Tim44-like domain-containing protein (PP_5353) in Pseudomonas putida

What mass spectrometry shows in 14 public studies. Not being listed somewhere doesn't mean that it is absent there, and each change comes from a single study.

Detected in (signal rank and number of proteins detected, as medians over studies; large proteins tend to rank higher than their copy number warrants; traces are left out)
- cultured cells  no. 910 of 2000 (14 studies, middle half 660 to 1100)

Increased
- gacA deletion vs parent strain [engineered Pseudomonas putida KT2440 strain 2162 cells]: 1.7-fold (n=4)
- isoprenol vs no isoprenol [Pseudomonas putida KT2440 strain HGL0496 cultured in M9 glucose medium]: 3.7-fold (n=3)
- isoprenol vs no isoprenol [Pseudomonas putida KT2440 strain HGL0500 cultured in M9 glucose medium]: 2.9-fold (n=3)
- isoprenol vs no isoprenol [Pseudomonas putida KT2440 strain HGL0638 cultured in M9 glucose medium]: 2.8-fold (n=3)
- isoprenol vs no isoprenol [Pseudomonas putida KT2440 strain HGL0640 cultured in M9 glucose medium]: 2-fold (n=3)
- CRISPRi of PP_0812, PP_4189 vs control strain [Pseudomonas putida KT2440 isoprenol-producing CRISPRi strains]: 1.7-fold (n=3)
- CRISPRi of PP_0813, PP_0814, PP_1769 vs control strain [Pseudomonas putida KT2440 isoprenol-producing CRISPRi strains]: 2-fold (n=3)
- acetate-evolved clone vs parental strain, both grown in 100 mM acetate [genome-reduced Pseudomonas putida KT2440 SEM1.4 cells grown on acetate minimal medium]: 1.8-fold (n=4)

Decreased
- 24 h vs 8 h in deepwell plates [Pseudomonas putida KT2440 engineered strain 2595]: 3-fold (n=3)
- 48 h vs 8 h in deepwell plates [Pseudomonas putida KT2440 engineered strain 2595]: 3.4-fold (n=3)
- 24 h vs 8 h in tubes [Pseudomonas putida KT2440 engineered strain 2595]: 2.7-fold (n=3)
- 48 h vs 8 h in tubes [Pseudomonas putida KT2440 engineered strain 2595]: 23-fold (n=3)
- CRISPRi of PP_0226, PP_0597, PP_4678 vs control strain [Pseudomonas putida KT2440 cultures]: 2.1-fold (n=3)